## Gallus gallus ATG16L2 (Autophagy related 16 like 1) [A0A1D5PIC1]

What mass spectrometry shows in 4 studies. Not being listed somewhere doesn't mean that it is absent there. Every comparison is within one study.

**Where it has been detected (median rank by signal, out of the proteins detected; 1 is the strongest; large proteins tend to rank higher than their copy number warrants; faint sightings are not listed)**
• bursa of Fabricius (Gallus gallus with Reticuloendotheliosis virus) [rank 2600 of 5600 (1 study)]
• midbrain [rank 2800 of 5800 (1 study)]
• brain [rank 3200 of 6300 (1 study)]

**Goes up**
• day 15 vs day 1 of chondrogenic culture [chondrogenic micromass cultures from chicken embryonic limb bud chondroprogenitor cells]: 2.7× (n=3)
• day 6 vs day 1 of chondrogenic culture [chondrogenic micromass cultures from chicken embryonic limb bud chondroprogenitor cells]: 2.4× (n=3)